**TCA cycle-related metabolites in spent culture medium of human DIPG IV glioma cells**

Medium was collected from suspension cultures of DIPG IV, an H3 K27M-mutant diffuse intrinsic pontine glioma cell line, grown in regular medium with glucose and glutamine. It was analysed by GC-MS for a targeted panel of TCA cycle intermediates, lactate and acidic amino acids.

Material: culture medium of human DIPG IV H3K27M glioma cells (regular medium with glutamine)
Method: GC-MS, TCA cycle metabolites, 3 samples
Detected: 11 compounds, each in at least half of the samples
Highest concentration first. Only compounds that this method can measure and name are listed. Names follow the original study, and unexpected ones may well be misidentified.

compound,detected_in
Lactic acid,3/3
Glutamic acid,3/3
Aspartic acid,3/3
Citric acid,3/3
Malic acid,3/3
cis-Aconitic acid,3/3
Fumaric acid,3/3
Succinic acid,3/3
2-Oxoglutaric acid,3/3
Isocitric acid,2/3
2-Hydroxyglutaric acid,3/3

Lactate makes up nearly all of the measured signal in the spent medium, as expected from glycolytic cells that export it. The compounds measured here can come from the medium formulation as well as from the cells, and glutamine itself was not part of the panel.